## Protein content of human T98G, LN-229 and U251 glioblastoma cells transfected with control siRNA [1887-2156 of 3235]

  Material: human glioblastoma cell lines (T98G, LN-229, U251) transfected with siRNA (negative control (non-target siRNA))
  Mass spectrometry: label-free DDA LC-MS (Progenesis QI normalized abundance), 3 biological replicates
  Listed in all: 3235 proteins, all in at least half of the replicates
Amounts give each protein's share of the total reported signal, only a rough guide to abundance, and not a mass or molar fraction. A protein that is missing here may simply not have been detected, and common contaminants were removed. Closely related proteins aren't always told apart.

  SNX5, Sorting nexin-5: 28 ppm
  STX7, Syntaxin-7: 28 ppm
  COX6C, Cytochrome c oxidase subunit 6C: 28 ppm
  PPP1R8, Nuclear inhibitor of protein phosphatase 1: 28 ppm
  MTX1, Metaxin-1: 28 ppm
  TMEM97, Sigma intracellular receptor 2: 28 ppm
  RNMT, mRNA cap guanine-N(7) methyltransferase: 28 ppm
  VPS26B, Vacuolar protein sorting-associated protein 26B: 28 ppm
  DBT, Lipoamide acyltransferase component of branched-chain alpha-keto acid dehydrogenase complex, mitochondrial: 28 ppm
  SH3BP4, SH3 domain-binding protein 4: 28 ppm
  MYBBP1A, Myb-binding protein 1A: 28 ppm
  MRPL28, Large ribosomal subunit protein bL28m: 28 ppm
  ATP2C1, Calcium-transporting ATPase type 2C member 1: 28 ppm
  CASK, Peripheral plasma membrane protein CASK: 28 ppm
  PPID, Peptidyl-prolyl cis-trans isomerase D: 28 ppm
  LPXN, Leupaxin: 28 ppm
  ABCF1, ATP-binding cassette sub-family F member 1: 28 ppm
  RAB5A, Ras-related protein Rab-5A: 28 ppm
  AMPD2, AMP deaminase 2: 28 ppm
  SAFB2, Scaffold attachment factor B2: 28 ppm
  ADAM17, Disintegrin and metalloproteinase domain-containing protein 17: 28 ppm
  WDR11, WD repeat-containing protein 11: 28 ppm
  IVD, Isovaleryl-CoA dehydrogenase, mitochondrial: 28 ppm
  SIL1, Nucleotide exchange factor SIL1: 28 ppm
  WBP11, WW domain-binding protein 11: 27 ppm
  GGCT, Gamma-glutamylcyclotransferase: 27 ppm
  EXOC7, Exocyst complex component 7: 27 ppm
  USP24, Ubiquitin carboxyl-terminal hydrolase 24: 27 ppm
  MRPS7, Small ribosomal subunit protein uS7m: 27 ppm
  FAM3C, Protein FAM3C: 27 ppm
  RBMS1, RNA-binding motif, single-stranded-interacting protein 1: 27 ppm
  DDT, D-dopachrome decarboxylase: 27 ppm
  DHX16, Pre-mRNA-splicing factor ATP-dependent RNA helicase DHX16: 27 ppm
  FAM98B, Protein FAM98B: 27 ppm
  VTA1, Vacuolar protein sorting-associated protein VTA1 homolog: 27 ppm
  CLPTM1, Putative lipid scramblase CLPTM1: 27 ppm
  MRPS16, Small ribosomal subunit protein bS16m: 27 ppm
  RPL18, Large ribosomal subunit protein eL18: 27 ppm
  SERPINE1, Plasminogen activator inhibitor 1: 27 ppm
  SEPTIN10, Septin-10: 27 ppm
  NUFIP2, FMR1-interacting protein NUFIP2: 27 ppm
  MRPL1, Large ribosomal subunit protein uL1m: 27 ppm
  TRIOBP, TRIO and F-actin-binding protein: 26 ppm
  UBE2D3/UBE2D1, Ubiquitin-conjugating enzyme E2 D3: 26 ppm
  ATG7, Ubiquitin-like modifier-activating enzyme ATG7: 26 ppm
  LSM7, U6 snRNA-associated Sm-like protein LSm7: 26 ppm
  PPIH, Peptidyl-prolyl cis-trans isomerase H: 26 ppm
  NDUFA9, NADH dehydrogenase [ubiquinone] 1 alpha subcomplex subunit 9, mitochondrial: 26 ppm
  MRPL4, Large ribosomal subunit protein uL4m: 26 ppm
  CBX1, Chromobox protein homolog 1: 26 ppm
  CCNK/FAM78B, Cyclin-K: 26 ppm
  DHODH, Dihydroorotate dehydrogenase (quinone), mitochondrial: 26 ppm
  PEF1, Peflin: 26 ppm
  NT5DC3, 5'-nucleotidase domain-containing protein 3: 26 ppm
  TXNDC12, Thioredoxin domain-containing protein 12: 26 ppm
  EPS15, Epidermal growth factor receptor substrate 15: 26 ppm
  IK, Protein Red: 26 ppm
  KIAA2013, Uncharacterized protein KIAA2013: 26 ppm
  TOMM7, Mitochondrial import receptor subunit TOM7 homolog: 26 ppm
  SLC39A7, Zinc transporter SLC39A7: 26 ppm
  SH3GLB1, Endophilin-B1: 25 ppm
  RRAS2, Ras-related protein R-Ras2: 25 ppm
  ATP6V0A1, V-type proton ATPase 116 kDa subunit a 1: 25 ppm
  NUP62, Nuclear pore glycoprotein p62: 25 ppm
  ZC3H15, Zinc finger CCCH domain-containing protein 15: 25 ppm
  NFKB1, Nuclear factor NF-kappa-B p105 subunit: 25 ppm
  CDC23, Cell division cycle protein 23 homolog: 25 ppm
  OSBPL8, Oxysterol-binding protein-related protein 8: 25 ppm
  PLA2G4A, Cytosolic phospholipase A2: 25 ppm
  RUFY1, RUN and FYVE domain-containing protein 1: 25 ppm
  UBXN1, UBX domain-containing protein 1: 25 ppm
  SH3BGRL3, SH3 domain-binding glutamic acid-rich-like protein 3: 25 ppm
  SLC25A22/SLC25A18, Mitochondrial glutamate carrier 1: 25 ppm
  NDRG1, Protein NDRG1: 25 ppm
  TAP2, Antigen peptide transporter 2: 25 ppm
  ITM2B, Integral membrane protein 2B: 25 ppm
  PLAA, Phospholipase A-2-activating protein: 25 ppm
  NT5C2, Cytosolic purine 5'-nucleotidase: 25 ppm
  NDRG3, Protein NDRG3: 25 ppm
  EXOSC8, Exosome complex component RRP43: 25 ppm
  CAPS, Calcyphosin: 25 ppm
  CDKN2A, Cyclin-dependent kinase inhibitor 2A: 25 ppm
  NRBP1, Nuclear receptor-binding protein: 25 ppm
  RMDN1, Regulator of microtubule dynamics protein 1: 25 ppm
  FAF1, FAS-associated factor 1: 25 ppm
  IMPA1, Inositol monophosphatase 1: 24 ppm
  DDRGK1, DDRGK domain-containing protein 1: 24 ppm
  FKBP3, Peptidyl-prolyl cis-trans isomerase FKBP3: 24 ppm
  CHID1, Chitinase domain-containing protein 1: 24 ppm
  PPP6C, Serine/threonine-protein phosphatase 6 catalytic subunit: 24 ppm
  ATG3, Ubiquitin-like-conjugating enzyme ATG3: 24 ppm
  PPP1R10, Serine/threonine-protein phosphatase 1 regulatory subunit 10: 24 ppm
  OVCA2, Esterase OVCA2: 24 ppm
  HSPBP1, Hsp70-binding protein 1: 24 ppm
  NHERF2, Na(+)/H(+) exchange regulatory cofactor NHE-RF2: 24 ppm
  RSL1D1, Ribosomal L1 domain-containing protein 1: 24 ppm
  CPSF1, Cleavage and polyadenylation specificity factor subunit 1: 24 ppm
  NUDCD1, NudC domain-containing protein 1: 24 ppm
  BCL2L13, Bcl-2-like protein 13: 24 ppm
  GPAT3, Glycerol-3-phosphate acyltransferase 3: 24 ppm
  IFIT1, Antiviral innate immune response effector IFIT1: 24 ppm
  PSMF1, Proteasome inhibitor PI31 subunit: 24 ppm
  PGAM5, Serine/threonine-protein phosphatase PGAM5, mitochondrial: 24 ppm
  TIPRL, TIP41-like protein: 24 ppm
  DYNLL1, Dynein light chain 1, cytoplasmic: 24 ppm
  XPNPEP3, Xaa-Pro aminopeptidase 3: 24 ppm
  ATL2, Atlastin-2: 24 ppm
  CYB5R2, NADH-cytochrome b5 reductase 2: 24 ppm
  EIF2B5, Translation initiation factor eIF2B subunit epsilon: 24 ppm
  OSBPL1A, Oxysterol-binding protein-related protein 1: 24 ppm
  NDUFAF2, NADH dehydrogenase [ubiquinone] 1 alpha subcomplex assembly factor 2: 24 ppm
  PPP2R1B, Serine/threonine-protein phosphatase 2A 65 kDa regulatory subunit A beta isoform: 23 ppm
  ARMCX3, Armadillo repeat-containing X-linked protein 3: 23 ppm
  RIDA, 2-iminobutanoate/2-iminopropanoate deaminase: 23 ppm
  TMEM214, Transmembrane protein 214: 23 ppm
  AMFR, E3 ubiquitin-protein ligase AMFR: 23 ppm
  AGL, Glycogen debranching enzyme: 23 ppm
  HSD17B7, 3-keto-steroid reductase/17-beta-hydroxysteroid dehydrogenase 7: 23 ppm
  ERGIC3, Endoplasmic reticulum-Golgi intermediate compartment protein 3: 23 ppm
  ADD3, Gamma-adducin: 23 ppm
  RBBP5, Retinoblastoma-binding protein 5: 23 ppm
  AUP1, Lipid droplet-regulating VLDL assembly factor AUP1: 23 ppm
  FKBP7, Peptidyl-prolyl cis-trans isomerase FKBP7: 23 ppm
  UBE2H, Ubiquitin-conjugating enzyme E2 H: 23 ppm
  RACGAP1, Rac GTPase-activating protein 1: 23 ppm
  PI4K2A, Phosphatidylinositol 4-kinase type 2-alpha: 23 ppm
  THBS2, Thrombospondin-2: 23 ppm
  UHRF1, E3 ubiquitin-protein ligase UHRF1: 23 ppm
  BIN1, Myc box-dependent-interacting protein 1: 23 ppm
  MRPS17, Small ribosomal subunit protein uS17m: 23 ppm
  FDXR, NADPH:adrenodoxin oxidoreductase, mitochondrial: 23 ppm
  SYMPK, Symplekin: 23 ppm
  CRK, Adapter molecule crk: 23 ppm
  TUBG1, Tubulin gamma-1 chain: 23 ppm
  FKBP14, Peptidyl-prolyl cis-trans isomerase FKBP14: 23 ppm
  RFC2, Replication factor C subunit 2: 23 ppm
  SLC12A7, Solute carrier family 12 member 7: 23 ppm
  ADK, Adenosine kinase: 23 ppm
  TRNT1, CCA tRNA nucleotidyltransferase 1, mitochondrial: 22 ppm
  CAV2, Caveolin-2: 22 ppm
  AMPD3, AMP deaminase 3: 22 ppm
  SYNJ2BP, Synaptojanin-2-binding protein: 22 ppm
  EML1, Echinoderm microtubule-associated protein-like 1: 22 ppm
  CMTR1, Cap-specific mRNA (nucleoside-2'-O-)-methyltransferase 1: 22 ppm
  HDGFL2, Hepatoma-derived growth factor-related protein 2: 22 ppm
  CDH13, Cadherin-13: 22 ppm
  UBTF, Nucleolar transcription factor 1: 22 ppm
  BCS1L, Mitochondrial chaperone BCS1: 22 ppm
  APOO, MICOS complex subunit MIC26: 22 ppm
  GALNT7/SPINT4, N-acetylgalactosaminyltransferase 7: 22 ppm
  GIPC1/GIPC2, PDZ domain-containing protein GIPC1: 22 ppm
  RRP9, U3 small nucleolar RNA-interacting protein 2: 22 ppm
  EEF1E1, Eukaryotic translation elongation factor 1 epsilon-1: 22 ppm
  DDX41, Probable ATP-dependent RNA helicase DDX41: 22 ppm
  BCCIP, BRCA2 and CDKN1A-interacting protein: 22 ppm
  NDUFA5, NADH dehydrogenase [ubiquinone] 1 alpha subcomplex subunit 5: 22 ppm
  GALK1, Galactokinase: 22 ppm
  CLPP, ATP-dependent Clp protease proteolytic subunit, mitochondrial: 22 ppm
  GATD3, Glutamine amidotransferase-like class 1 domain-containing protein 3, mitochondrial: 22 ppm
  PDXK, Pyridoxal kinase: 22 ppm
  TBCD, Tubulin-specific chaperone D: 22 ppm
  DDAH1, N(G),N(G)-dimethylarginine dimethylaminohydrolase 1: 22 ppm
  CRYAB, Alpha-crystallin B chain: 22 ppm
  LMF2, Lipase maturation factor 2: 22 ppm
  CAST, Calpastatin: 22 ppm
  SMPD4, Sphingomyelin phosphodiesterase 4: 22 ppm
  NAE1, NEDD8-activating enzyme E1 regulatory subunit: 22 ppm
  PLSCR1, Phospholipid scramblase 1: 22 ppm
  CBFB, Core-binding factor subunit beta: 22 ppm
  LRRFIP1, Leucine-rich repeat flightless-interacting protein 1: 22 ppm
  KANK2, KN motif and ankyrin repeat domain-containing protein 2: 22 ppm
  BASP1, Brain acid soluble protein 1: 22 ppm
  AAK1, AP2-associated protein kinase 1: 21 ppm
  FSTL1, Follistatin-related protein 1: 21 ppm
  GAK, Cyclin-G-associated kinase: 21 ppm
  MGST3, Glutathione S-transferase 3, mitochondrial: 21 ppm
  POLD1, DNA polymerase delta catalytic subunit: 21 ppm
  ATPAF1, ATP synthase mitochondrial F1 complex assembly factor 1: 21 ppm
  OGA, Protein O-GlcNAcase: 21 ppm
  TNFRSF10B, Tumor necrosis factor receptor superfamily member 10B: 21 ppm
  TIMP3, Metalloproteinase inhibitor 3: 21 ppm
  UPP1, Uridine phosphorylase 1: 21 ppm
  NDUFB1, NADH dehydrogenase [ubiquinone] 1 beta subcomplex subunit 1: 21 ppm
  ITGB4, Integrin beta-4: 21 ppm
  PPP4R3A, Serine/threonine-protein phosphatase 4 regulatory subunit 3A: 21 ppm
  RAP2B, Ras-related protein Rap-2b: 21 ppm
  KDM3B, Lysine-specific demethylase 3B: 21 ppm
  RIOX2, Ribosomal oxygenase 2: 21 ppm
  PDF, Peptide deformylase, mitochondrial: 21 ppm
  TNKS1BP1, 182 kDa tankyrase-1-binding protein: 21 ppm
  GEMIN4, Gem-associated protein 4: 21 ppm
  NEDD8, Ubiquitin-like protein NEDD8: 21 ppm
  FASTKD5, FAST kinase domain-containing protein 5, mitochondrial: 21 ppm
  PES1/MAP3K4, Pescadillo homolog: 21 ppm
  RAB3GAP2, Rab3 GTPase-activating protein non-catalytic subunit: 21 ppm
  STAG2, Cohesin subunit SA-2: 21 ppm
  GFM2, Ribosome-releasing factor 2, mitochondrial: 21 ppm
  COL12A1, Collagen alpha-1(XII) chain: 20 ppm
  MRPS34, Small ribosomal subunit protein mS34: 20 ppm
  NCAPG, Condensin complex subunit 3: 20 ppm
  SCD, Stearoyl-CoA desaturase: 20 ppm
  CAPG, Macrophage-capping protein: 20 ppm
  H1-10, Histone H1.10: 20 ppm
  MCCC1, Methylcrotonoyl-CoA carboxylase subunit alpha, mitochondrial: 20 ppm
  EIF1/EIF1B, Eukaryotic translation initiation factor 1: 20 ppm
  DNAJB6, DnaJ homolog subfamily B member 6: 20 ppm
  LARS2, Leucine--tRNA ligase, mitochondrial: 20 ppm
  XAB2, Pre-mRNA-splicing factor SYF1: 20 ppm
  PPT2, Lysosomal thioesterase PPT2: 20 ppm
  WDR3, WD repeat-containing protein 3: 20 ppm
  USP47, Ubiquitin carboxyl-terminal hydrolase 47: 20 ppm
  CCN1, CCN family member 1: 20 ppm
  ANP32A, Acidic leucine-rich nuclear phosphoprotein 32 family member A: 20 ppm
  PRRC2A, Protein PRRC2A: 20 ppm
  CUL3, Cullin-3: 20 ppm
  ITGA11, Integrin alpha-11: 20 ppm
  FARP1, FERM, ARHGEF and pleckstrin domain-containing protein 1: 20 ppm
  SNX6, Sorting nexin-6: 20 ppm
  ALDH16A1, Aldehyde dehydrogenase family 16 member A1: 20 ppm
  POLDIP3, Polymerase delta-interacting protein 3: 20 ppm
  CUL1, Cullin-1: 20 ppm
  GNG12, Guanine nucleotide-binding protein G(I)/G(S)/G(O) subunit gamma-12: 20 ppm
  LLGL1, Lethal(2) giant larvae protein homolog 1: 20 ppm
  EBP, 3-beta-hydroxysteroid-Delta(8),Delta(7)-isomerase: 20 ppm
  LGMN, Legumain: 20 ppm
  CDC42BPB, Serine/threonine-protein kinase MRCK beta: 20 ppm
  UQCRB, Cytochrome b-c1 complex subunit 7: 20 ppm
  CUL2, Cullin-2: 20 ppm
  RBM42, RNA-binding protein 42: 19 ppm
  EPS15L1, Epidermal growth factor receptor substrate 15-like 1: 19 ppm
  PPFIBP1, Liprin-beta-1: 19 ppm
  BCAR1, Breast cancer anti-estrogen resistance protein 1: 19 ppm
  TACC1, Transforming acidic coiled-coil-containing protein 1: 19 ppm
  SPECC1L, Cytospin-A: 19 ppm
  CRNKL1, Crooked neck-like protein 1: 19 ppm
  MRPL49, Large ribosomal subunit protein mL49: 19 ppm
  GSDME, Gasdermin-E: 19 ppm
  TUBB2A, Tubulin beta-2A chain: 19 ppm
  RRAGA, Ras-related GTP-binding protein A: 19 ppm
  PLPP3, Phospholipid phosphatase 3: 19 ppm
  POLD2, DNA polymerase delta subunit 2: 19 ppm
  RNF213, E3 ubiquitin-protein ligase RNF213: 19 ppm
  MRPL17, Large ribosomal subunit protein bL17m: 19 ppm
  TOR1B, Torsin-1B: 19 ppm
  MMS19, MMS19 nucleotide excision repair protein homolog: 19 ppm
  RAB6C, Ras-related protein Rab-6C: 19 ppm
  GALNS, N-acetylgalactosamine-6-sulfatase: 19 ppm
  TIA1, Cytotoxic granule associated RNA binding protein TIA1: 19 ppm
  EXOSC3, Exosome complex component RRP40: 19 ppm
  MRPL44, Large ribosomal subunit protein mL44: 19 ppm
  PLPP2, Phospholipid phosphatase 2: 19 ppm
  ATP6AP2, Renin receptor: 19 ppm
  ASCC2, Activating signal cointegrator 1 complex subunit 2: 19 ppm
  MCMBP, Mini-chromosome maintenance complex-binding protein: 19 ppm
  STRN, Striatin: 19 ppm
  ERGIC2, Endoplasmic reticulum-Golgi intermediate compartment protein 2: 19 ppm
  GYS1, Glycogen [starch] synthase, muscle: 19 ppm
  ALG5, Dolichyl-phosphate beta-glucosyltransferase: 19 ppm
  EDC3, Enhancer of mRNA-decapping protein 3: 19 ppm
  SWAP70, Switch-associated protein 70: 18 ppm
  PDP1, [Pyruvate dehydrogenase [acetyl-transferring]]-phosphatase 1, mitochondrial: 18 ppm
  SPPL2A, Signal peptide peptidase-like 2A: 18 ppm
  EML4, Echinoderm microtubule-associated protein-like 4: 18 ppm
  RPA2, Replication protein A 32 kDa subunit: 18 ppm
  GTF3C3, General transcription factor 3C polypeptide 3: 18 ppm
  TEX264, Testis-expressed protein 264: 18 ppm
  LIN7C, Protein lin-7 homolog C: 18 ppm
  FOXK1, Forkhead box protein K1: 18 ppm
  BET1, BET1 homolog: 18 ppm
  PPAT, Amidophosphoribosyltransferase: 18 ppm